## Protein abundance in roots of maize seedlings inoculated with Herbaspirillum seropedicae [1-261 of 1045]

Germinated maize seedlings (hybrid Dekalb 7815) were placed in aerated calcium chloride solution containing the nitrogen-fixing endophytic bacterium Herbaspirillum seropedicae strain HRC54. After five days their roots were harvested, pooled from several plants and analysed by label-free LC-MS/MS. This bacterium colonizes grass roots, can fix atmospheric nitrogen and makes auxins, and it promotes plant growth when used as an inoculant.

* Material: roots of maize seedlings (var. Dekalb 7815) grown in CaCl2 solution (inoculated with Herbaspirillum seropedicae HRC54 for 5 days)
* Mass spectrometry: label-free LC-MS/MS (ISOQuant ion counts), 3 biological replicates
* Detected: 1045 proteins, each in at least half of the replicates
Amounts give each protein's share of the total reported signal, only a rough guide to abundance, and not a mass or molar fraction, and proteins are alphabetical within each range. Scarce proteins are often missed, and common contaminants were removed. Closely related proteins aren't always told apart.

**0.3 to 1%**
{"symbol": "adh1", "name": "Alcohol dehydrogenase 1"}
{"symbol": "ANT2", "name": "ADP,ATP carrier protein 2, mitochondrial"}
{"symbol": "ARF1", "name": "ADP-ribosylation factor"}
{"symbol": "atp1-a2", "name": "ATP synthase subunit alpha"}
{"symbol": "ATPB", "name": "ATP synthase subunit beta, mitochondrial"}
{"symbol": "BX9", "name": "DIMBOA UDP-glucosyltransferase BX9"}
{"symbol": "CALM1", "name": "Calmodulin"}
{"symbol": "COMT", "name": "Caffeic acid 3-O-methyltransferase"}
{"symbol": "ENO1", "name": "Enolase 1"}
{"symbol": "FRK2", "name": "Fructokinase-2"}
{"symbol": "GAPC1", "name": "Glyceraldehyde-3-phosphate dehydrogenase 1, cytosolic"}
{"symbol": "GAPC3", "name": "Glyceraldehyde-3-phosphate dehydrogenase 3, cytosolic"}
{"symbol": "GLU1", "name": "4-hydroxy-7-methoxy-3-oxo-3,4-dihydro-2H-1,4-benzoxazin-2-yl glucoside beta-D-glucosidase 1, chloroplastic"}
{"symbol": "LOC100191390", "name": "Exoglucanase1"}
{"symbol": "LOC100192117", "name": "Pathogenesis-related protein 10"}
{"symbol": "LOC100192461", "name": "Serine hydroxymethyltransferase"}
{"symbol": "LOC100193447", "name": "UDP-glucuronic acid decarboxylase 5"}
{"symbol": "LOC100193705", "name": "Alanine aminotransferase 2 mitochondrial"}
{"symbol": "LOC100194360", "name": "S-adenosylmethionine synthase"}
{"symbol": "LOC100272913", "name": "Fructose-bisphosphate aldolase"}
{"symbol": "LOC100273404", "name": "Actin-7"}
{"symbol": "LOC100273601", "name": "60S acidic ribosomal protein P0"}
{"symbol": "LOC100273935", "name": "Germin-like protein subfamily 2 member 1"}
{"symbol": "LOC100274579", "name": "Phosphoglycerate kinase"}
{"symbol": "LOC100279351", "name": "Peroxidase"}
{"symbol": "LOC100279549", "name": "UDP-glucose 6-dehydrogenase"}
{"symbol": "LOC100280585", "name": "Guanine nucleotide-binding protein beta subunit-like protein"}
{"symbol": "LOC100282150", "name": "Adenosylhomocysteinase"}
{"symbol": "LOC100283382", "name": "Peroxidase"}
{"symbol": "LOC100284287", "name": "O-methyltransferase ZRP4"}
{"symbol": "LOC100285098", "name": "Elongation factor 2"}
{"symbol": "LOC100285887", "name": "APx1-Cytosolic Ascorbate Peroxidase"}
{"symbol": "LOC100286306", "name": "Vacuolar ATP synthase subunit B isoform 1"}
{"symbol": "LOC100286309", "name": "Elongation factor 1-alpha"}
{"symbol": "LOC103627222", "name": "Peptidyl-prolyl cis-trans isomerase"}
{"symbol": "LOC103639279", "name": "APx1-Cytosolic Ascorbate Peroxidase"}
{"symbol": "LOC103648195", "name": "NAD(P)-binding Rossmann-fold superfamily protein"}
{"symbol": "LOC103653801", "name": "Adenosine kinase 2"}
{"symbol": "LOC103654203", "name": "Putative subtilase family protein"}
{"symbol": "LOC541714", "name": "5-methyltetrahydropteroyltriglutamate--homocysteine methyltransferase 1"}
{"symbol": "LOC541942", "name": "5-methyltetrahydropteroyltriglutamate--homocysteine methyltransferase 1"}
{"symbol": "LOC542261", "name": "Fructose-bisphosphate aldolase"}
{"symbol": "LOC542316", "name": "Enolase2"}
{"symbol": "LOC542718", "name": "Glyceraldehyde-3-phosphate dehydrogenase"}
{"symbol": "P49087", "name": "V-type proton ATPase catalytic subunit A"}
{"symbol": "PAL1", "name": "Phenylalanine/tyrosine ammonia-lyase"}
{"symbol": "pdc3", "name": "Pyruvate decarboxylase isozyme 3"}
{"symbol": "PRO4", "name": "Profilin-4"}
{"symbol": "SBP1", "name": "Herbicide safener binding protein"}
{"symbol": "SUS1", "name": "Sucrose synthase 2"}
{"symbol": "UPTG", "name": "Probable UDP-arabinopyranose mutase 1"}
{"symbol": "ZEAMMB73_Zm00001d002543", "name": "Histone H4"}
{"symbol": "ZEAMMB73_Zm00001d004687", "name": "O-methyltransferase ZRP4"}
{"symbol": "ZEAMMB73_Zm00001d006008", "name": "Heat shock protein 90-2"}
{"symbol": "ZEAMMB73_Zm00001d010920", "name": "S-adenosylmethionine synthase"}
{"symbol": "ZEAMMB73_Zm00001d011087", "name": "Actin-7"}
{"symbol": "ZEAMMB73_Zm00001d012675", "name": "Glutathione S-transferase 1"}
{"symbol": "ZEAMMB73_Zm00001d013367", "name": "Tubulin alpha chain"}
{"symbol": "ZEAMMB73_Zm00001d017271", "name": "Adenosine kinase 2"}
{"symbol": "ZEAMMB73_Zm00001d017274", "name": "Phenylalanine ammonia-lyase"}
{"symbol": "ZEAMMB73_Zm00001d020401", "name": "Putative cinnamyl alcohol dehydrogenase 6"}
{"symbol": "ZEAMMB73_Zm00001d021421", "name": "UTP--glucose-1-phosphate uridylyltransferase"}
{"symbol": "ZEAMMB73_Zm00001d026458", "name": "Cysteine protease 1"}
{"symbol": "ZEAMMB73_Zm00001d030725", "name": "Heat shock protein 70"}
{"symbol": "ZEAMMB73_Zm00001d032695", "name": "Malate dehydrogenase"}
{"symbol": "ZEAMMB73_Zm00001d034602", "name": "Methylenetetrahydrofolate reductase"}
{"symbol": "ZEAMMB73_Zm00001d039865", "name": "Triose phosphate isomerase4"}
{"symbol": "ZEAMMB73_Zm00001d045042", "name": "Sucrose synthase"}
{"symbol": "ZEAMMB73_Zm00001d046449", "name": "Elongation factor 1-alpha9"}

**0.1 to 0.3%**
{"symbol": "ADH2", "protein name": "Alcohol dehydrogenase 2"}
{"symbol": "BIPE2", "protein name": "Luminal-binding protein 2"}
{"symbol": "BX7", "protein name": "TRIBOA-glucoside O-methyltransferase BX7"}
{"symbol": "CAD", "protein name": "Probable cinnamyl alcohol dehydrogenase"}
{"symbol": "cl2-1", "protein name": "Legumin-like protein"}
{"symbol": "CPN60I", "protein name": "Chaperonin CPN60-1, mitochondrial"}
{"symbol": "CRT", "protein name": "Calreticulin"}
{"symbol": "FRK1", "protein name": "Fructokinase-1"}
{"symbol": "GDH1", "protein name": "Glutamate dehydrogenase"}
{"symbol": "gln1-3", "protein name": "Glutamine synthetase"}
{"symbol": "GLN5", "protein name": "Glutamine synthetase root isozyme 4"}
{"symbol": "GLN6", "protein name": "Glutamine synthetase root isozyme 1"}
{"symbol": "GRF1", "protein name": "14-3-3-like protein GF14-6"}
{"symbol": "GST4", "protein name": "Glutathione S-transferase 4"}
{"symbol": "HSP90-2", "protein name": "HSP protein"}
{"symbol": "LOC100191222", "protein name": "Triosephosphate isomerase"}
{"symbol": "LOC100191463", "protein name": "UTP--glucose-1-phosphate uridylyltransferase"}
{"symbol": "LOC100191681", "protein name": "60S ribosomal protein L2"}
{"symbol": "LOC100192106", "protein name": "Patellin-1"}
{"symbol": "LOC100192516", "protein name": "60S ribosomal protein L3-1"}
{"symbol": "LOC100193240", "protein name": "40S ribosomal protein S5-2"}
{"symbol": "LOC100193260", "protein name": "GTP-binding nuclear protein"}
{"symbol": "LOC100193335", "protein name": "Ras-related protein RABA2a"}
{"symbol": "LOC100193695", "protein name": "Ketol-acid reductoisomerase"}
{"symbol": "LOC100193804", "protein name": "40S ribosomal protein S12"}
{"symbol": "LOC100194311", "protein name": "Proteasome subunit beta type"}
{"symbol": "LOC100216946", "protein name": "Guanine nucleotide-binding protein beta subunit-like protein"}
{"symbol": "LOC100272932", "protein name": "Germin-like protein subfamily T member 1"}
{"symbol": "LOC100273230", "protein name": "Dirigent protein"}
{"symbol": "LOC100273311", "protein name": "Aspartate aminotransferase"}
{"symbol": "LOC100273659", "protein name": "Glutathione reductase cytosolic"}
{"symbol": "LOC100274264", "protein name": "Malate dehydrogenase"}
{"symbol": "LOC100274311", "protein name": "Methylmalonate-semialdehyde dehydrogenase [acylating] mitochondrial"}
{"symbol": "LOC100275372", "protein name": "Hydroxyproline-rich glycoprotein family protein"}
{"symbol": "LOC100276245", "protein name": "Peroxidase"}
{"symbol": "LOC100277743", "protein name": "Triacylglycerol lipase-like 1"}
{"symbol": "LOC100280177", "protein name": "40S ribosomal protein S15a-1"}
{"symbol": "LOC100280540", "protein name": "Actin-2"}
{"symbol": "LOC100281811", "protein name": "Actin-7"}
{"symbol": "LOC100282067", "protein name": "Endonuclease 2"}
{"symbol": "LOC100282190", "protein name": "Pyrophosphate--fructose 6-phosphate 1-phosphotransferase subunit beta"}
{"symbol": "LOC100282351", "protein name": "60S ribosomal protein L12"}
{"symbol": "LOC100282430", "protein name": "Ribosomal protein L19"}
{"symbol": "LOC100282431", "protein name": "Peroxidase"}
{"symbol": "LOC100282529", "protein name": "Dirigent protein"}
{"symbol": "LOC100282706", "protein name": "Proteasome subunit alpha type"}
{"symbol": "LOC100282847", "protein name": "UDP-glucose 6-dehydrogenase"}
{"symbol": "LOC100282885", "protein name": "Elongation factor 1-beta"}
{"symbol": "LOC100282948", "protein name": "ATP-citrate synthase"}
{"symbol": "LOC100282970", "protein name": "Putative alcohol dehydrogenase superfamily protein"}
{"symbol": "LOC100283329", "protein name": "Succinate--CoA ligase"}
{"symbol": "LOC100283392", "protein name": "Peroxiredoxin-2B"}
{"symbol": "LOC100283424", "protein name": "Putative carboxylesterase 2"}
{"symbol": "LOC100283536", "protein name": "HXXXD-type acyl-transferase family protein"}
{"symbol": "LOC100283716", "protein name": "T-complex protein 1 subunit alpha"}
{"symbol": "LOC100283791", "protein name": "Fiber protein Fb19"}
{"symbol": "LOC100283864", "protein name": "Gibberellin receptor GID1L2"}
{"symbol": "LOC100283974", "protein name": "40S ribosomal protein S2"}
{"symbol": "LOC100284247", "protein name": "Putative mitochondrial-processing peptidase subunit alpha-2 chloroplastic/mitochondrial"}
{"symbol": "LOC100284286", "protein name": "Succinate--CoA ligase"}
{"symbol": "LOC100284349", "protein name": "Ribosomal protein L15"}
{"symbol": "LOC100284590", "protein name": "Patellin-1"}
{"symbol": "LOC100284817", "protein name": "Phosphoserine aminotransferase"}
{"symbol": "LOC100285053", "protein name": "Phenazine biosynthesis PhzC/PhzF protein"}
{"symbol": "LOC100285226", "protein name": "14-3-3-like protein"}
{"symbol": "LOC100285365", "protein name": "NAD(P)H dehydrogenase (Quinone) FQR1"}
{"symbol": "LOC100285497", "protein name": "UDP-glucose 6-dehydrogenase"}
{"symbol": "LOC100285894", "protein name": "Peroxidase"}
{"symbol": "LOC100286153", "protein name": "5-methyltetrahydropteroyltriglutamate--homocysteine methyltransferase"}
{"symbol": "LOC100286342", "protein name": "Proteasome subunit beta type"}
{"symbol": "LOC100304315", "protein name": "Aconitate hydratase"}
{"symbol": "LOC100381923", "protein name": "Leucine aminopeptidase 2 chloroplastic"}
{"symbol": "LOC100382075", "protein name": "60S ribosomal protein L4-1"}
{"symbol": "LOC100382120", "protein name": "Monodehydroascorbate reductase 1 peroxisomal"}
{"symbol": "LOC100501585", "protein name": "Monodehydroascorbate reductase homolog1"}
{"symbol": "LOC100501719", "protein name": "Dihydrolipoyl dehydrogenase"}
{"symbol": "LOC100502020", "protein name": "Fructose-bisphosphate aldolase"}
{"symbol": "LOC100857032", "protein name": "Cold shock protein 2"}
{"symbol": "LOC103629234", "protein name": "Histone H2A"}
{"symbol": "LOC103635086", "protein name": "ATP-citrate synthase beta chain protein 2"}
{"symbol": "LOC103645840", "protein name": "D-3-phosphoglycerate dehydrogenase"}
{"symbol": "LOC103646212", "protein name": "Adenosine kinase 2"}
{"symbol": "LOC103650140", "protein name": "Dihydrolipoyl dehydrogenase"}
{"symbol": "LOC103650330", "protein name": "Beta-glucosidase 17"}
{"symbol": "LOC541617", "protein name": "Mitochondrial phosphate transporter1"}
{"symbol": "LOC541699", "protein name": "6-phosphogluconate dehydrogenase, decarboxylating"}
{"symbol": "LOC541700", "protein name": "6-phosphogluconate dehydrogenase, decarboxylating"}
{"symbol": "LOC541795", "protein name": "Voltage-dependent anion channel protein1b"}
{"symbol": "LOC542217", "protein name": "Alpha-mannosidase"}
{"symbol": "LOC542348", "protein name": "Eukaryotic initiation factor4a"}
{"symbol": "LOC542417", "protein name": "Tubulin beta chain"}
{"symbol": "LOC542421", "protein name": "Calnexin homolog2"}
{"symbol": "LOC542464", "protein name": "Peroxidase"}
{"symbol": "LOC542505", "protein name": "Peroxidase"}
{"symbol": "LOC542529", "protein name": "40S ribosomal protein S6"}
{"symbol": "LOC542617", "protein name": "40S ribosomal protein S27"}
{"symbol": "LOC732806", "protein name": "Restorer of fertility2"}
{"symbol": "lox1", "protein name": "Lipoxygenase"}
{"symbol": "ndpk1", "protein name": "Nucleoside diphosphate kinase 1"}
{"symbol": "P30792", "protein name": "2,3-bisphosphoglycerate-independent phosphoglycerate mutase"}
{"symbol": "P80608", "protein name": "Cysteine synthase"}
{"symbol": "P93805", "protein name": "Phosphoglucomutase, cytoplasmic 2"}
{"symbol": "PCNA", "protein name": "Proliferating cell nuclear antigen"}
{"symbol": "PER1", "protein name": "Peroxidase 1"}
{"symbol": "PER66", "protein name": "Peroxidase"}
{"symbol": "PIP1-3", "protein name": "Aquaporin PIP1-3/PIP1-4"}
{"symbol": "PIP1-5", "protein name": "Aquaporin PIP1-5"}
{"symbol": "Ppc1C", "protein name": "Phosphoenolpyruvate carboxylase2"}
{"symbol": "Q41741", "protein name": "Eukaryotic initiation factor 4A"}
{"symbol": "Q7SIC9", "protein name": "Transketolase, chloroplastic"}
{"symbol": "RPS4", "protein name": "Small ribosomal subunit protein eS4"}
{"symbol": "RPS8", "protein name": "Small ribosomal subunit protein eS8"}
{"symbol": "TCTP", "protein name": "Translationally-controlled tumor protein homolog"}
{"symbol": "TUBA3", "protein name": "Tubulin alpha-3 chain"}
{"symbol": "TUBB8", "protein name": "Tubulin beta-8 chain"}
{"symbol": "UBF9", "protein name": "Ubiquitin-ribosomal protein eS31 fusion protein"}
{"symbol": "vdac2", "protein name": "Outer mitochondrial membrane protein porin"}
{"symbol": "ZEAMMB73_Zm00001d002690", "protein name": "Plasma membrane intrinsic protein1"}
{"symbol": "ZEAMMB73_Zm00001d003006", "protein name": "Aquaporin PIP2-5"}
{"symbol": "ZEAMMB73_Zm00001d003730", "protein name": "Histone H3.2"}
{"symbol": "ZEAMMB73_Zm00001d004564", "protein name": "Aconitate hydratase"}
{"symbol": "ZEAMMB73_Zm00001d004855", "protein name": "Actin-7"}
{"symbol": "ZEAMMB73_Zm00001d006651", "protein name": "Tubulin alpha-5 chain"}
{"symbol": "ZEAMMB73_Zm00001d006760", "protein name": "Eukaryotic translation initiation factor 5A"}
{"symbol": "ZEAMMB73_Zm00001d007187", "protein name": "Hydroxyproline-rich glycoprotein family protein"}
{"symbol": "ZEAMMB73_Zm00001d007234", "protein name": "Ascorbate peroxidase2"}
{"symbol": "ZEAMMB73_Zm00001d007446", "protein name": "14-3-3-like protein"}
{"symbol": "ZEAMMB73_Zm00001d008379", "protein name": "Cysteine synthase"}
{"symbol": "ZEAMMB73_Zm00001d008619", "protein name": "Triose phosphate isomerase3"}
{"symbol": "ZEAMMB73_Zm00001d009488", "protein name": "ATP synthase subunit beta"}
{"symbol": "ZEAMMB73_Zm00001d009848", "protein name": "60S ribosomal protein L18-3"}
{"symbol": "ZEAMMB73_Zm00001d010251", "protein name": "Guanosine nucleotide diphosphate dissociation inhibitor"}
{"symbol": "ZEAMMB73_Zm00001d012391", "protein name": "Delta-1-pyrroline-5-carboxylate synthase"}
{"symbol": "ZEAMMB73_Zm00001d012420", "protein name": "Heat shock 70 kDa protein"}
{"symbol": "ZEAMMB73_Zm00001d013410", "protein name": "Actin-1"}
{"symbol": "ZEAMMB73_Zm00001d013428", "protein name": "Phosphoglucomutase2"}
{"symbol": "ZEAMMB73_Zm00001d014073", "protein name": "60S ribosomal protein L23"}
{"symbol": "ZEAMMB73_Zm00001d015426", "protein name": "V-type proton ATPase catalytic subunit A"}
{"symbol": "ZEAMMB73_Zm00001d017526", "protein name": "Aquaporin PIP1-2"}
{"symbol": "ZEAMMB73_Zm00001d017809", "protein name": "Heat shock 70 kDa protein 17"}
{"symbol": "ZEAMMB73_Zm00001d019312", "protein name": "Dirigent protein"}
{"symbol": "ZEAMMB73_Zm00001d019467", "protein name": "Spermidine synthase 2"}
{"symbol": "ZEAMMB73_Zm00001d019563", "protein name": "Aquaporin PIP2-1"}
{"symbol": "ZEAMMB73_Zm00001d020636", "protein name": "Cysteine proteinase 2"}
{"symbol": "ZEAMMB73_Zm00001d021615", "protein name": "Cathepsin B-like cysteine proteinase 3"}
{"symbol": "ZEAMMB73_Zm00001d023379", "protein name": "Pyruvate kinase"}
{"symbol": "ZEAMMB73_Zm00001d024245", "protein name": "Glyoxylase1"}
{"symbol": "ZEAMMB73_Zm00001d026490", "protein name": "Plasma membrane ATPase"}
{"symbol": "ZEAMMB73_Zm00001d026619", "protein name": "Pyruvate kinase"}
{"symbol": "ZEAMMB73_Zm00001d027527", "protein name": "40S ribosomal protein SA"}
{"symbol": "ZEAMMB73_Zm00001d027707", "protein name": "Cell division control protein 48 homolog D"}
{"symbol": "ZEAMMB73_Zm00001d028102", "protein name": "Outer mitochondrial membrane protein porin"}
{"symbol": "ZEAMMB73_Zm00001d028426", "protein name": "40S ribosomal protein S20-1"}
{"symbol": "ZEAMMB73_Zm00001d028630", "protein name": "Heat shock cognate 70 kDa protein 2"}
{"symbol": "ZEAMMB73_Zm00001d028998", "protein name": "Hydroxyproline-rich glycoprotein family protein"}
{"symbol": "ZEAMMB73_Zm00001d032370", "protein name": "Co-chaperone protein SBA1"}
{"symbol": "ZEAMMB73_Zm00001d032859", "protein name": "Cell division control protein 48 homolog D"}
{"symbol": "ZEAMMB73_Zm00001d033457", "protein name": "Tubulin beta-3 chain"}
{"symbol": "ZEAMMB73_Zm00001d034256", "protein name": "Glucose-6-phosphate isomerase"}
{"symbol": "ZEAMMB73_Zm00001d034644", "protein name": "Actin depolymerizing factor3"}
{"symbol": "ZEAMMB73_Zm00001d034807", "protein name": "Late embryogenesis abundant protein group 2"}
{"symbol": "ZEAMMB73_Zm00001d034856", "protein name": "Elongation factor Tu"}
{"symbol": "ZEAMMB73_Zm00001d035201", "protein name": "60S acidic ribosomal protein P0"}
{"symbol": "ZEAMMB73_Zm00001d036366", "protein name": "Basic endochitinase B"}
{"symbol": "ZEAMMB73_Zm00001d036608", "protein name": "Glycosyl hydrolase family 31 protein"}
{"symbol": "ZEAMMB73_Zm00001d036959", "protein name": "Elongation factor gamma1"}
{"symbol": "ZEAMMB73_Zm00001d039043", "protein name": "Aspartic proteinase A1"}
{"symbol": "ZEAMMB73_Zm00001d039079", "protein name": "Isocitrate dehydrogenase2"}
{"symbol": "ZEAMMB73_Zm00001d040084", "protein name": "Fructose-bisphosphate aldolase"}
{"symbol": "ZEAMMB73_Zm00001d040878", "protein name": "60S ribosomal protein L11-1"}
{"symbol": "ZEAMMB73_Zm00001d041550", "protein name": "Heat shock 70 kDa protein 3"}
{"symbol": "ZEAMMB73_Zm00001d041657", "protein name": "OSJNBa0024J22.14-like protein"}
{"symbol": "ZEAMMB73_Zm00001d042541", "protein name": "Lipoxygenase2"}
{"symbol": "ZEAMMB73_Zm00001d042930", "protein name": "Histone H2B"}
{"symbol": "ZEAMMB73_Zm00001d043086", "protein name": "23-bisphosphoglycerate-independent phosphoglycerate mutase 1"}
{"symbol": "ZEAMMB73_Zm00001d043601", "protein name": "Malic enzyme"}
{"symbol": "ZEAMMB73_Zm00001d044339", "protein name": "Aldehyde dehydrogenase3"}
{"symbol": "ZEAMMB73_Zm00001d047477", "protein name": "Nascent polypeptide-associated complex alpha subunit-like protein"}
{"symbol": "ZEAMMB73_Zm00001d048021", "protein name": "Allene oxide synthase1"}
{"symbol": "ZEAMMB73_Zm00001d048158", "protein name": "40S ribosomal protein S3a"}
{"symbol": "ZEAMMB73_Zm00001d049099", "protein name": "Protein disulfide-isomerase"}
{"symbol": "ZEAMMB73_Zm00001d049409", "protein name": "Aconitate hydratase"}
{"symbol": "ZEAMMB73_Zm00001d049500", "protein name": "40S ribosomal protein S3-1"}
{"symbol": "ZEAMMB73_Zm00001d049830", "protein name": "Nascent polypeptide-associated complex subunit alpha-like protein 3"}
{"symbol": "ZEAMMB73_Zm00001d051161", "protein name": "Phenylalanine ammonia lyase3"}
{"symbol": "ZEAMMB73_Zm00001d052308", "protein name": "Clathrin heavy chain 2"}
{"symbol": "ZEAMMB73_Zm00001d052494", "protein name": "Pyruvate kinase"}

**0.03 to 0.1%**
{"gene name": "LOC100193733", "protein": "Peroxidase"}
{"gene name": "LOC100383654", "protein": "Soluble epoxide hydrolase"}
{"gene name": "ZEAMMB73_Zm00001d005315", "protein": "Calcium-dependent lipid-binding (CaLB domain) family protein"}
{"gene name": "ZEAMMB73_Zm00001d018090", "protein": "Annexin"}
{"gene name": "ZEAMMB73_Zm00001d031659", "protein": "Pyruvate dehydrogenase E1 component subunit beta"}

The most abundant proteins are largely central carbon metabolism enzymes, such as fructose-bisphosphate aldolase, glyceraldehyde-3-phosphate dehydrogenase, enolase and malate dehydrogenase, along with mitochondrial ATP synthase. Lignin-related caffeic acid O-methyltransferase, phenylalanine ammonia-lyase and the benzoxazinoid enzyme BX9 also rank high. Only maize sequences were searched, so bacterial proteins in the roots would not be detected.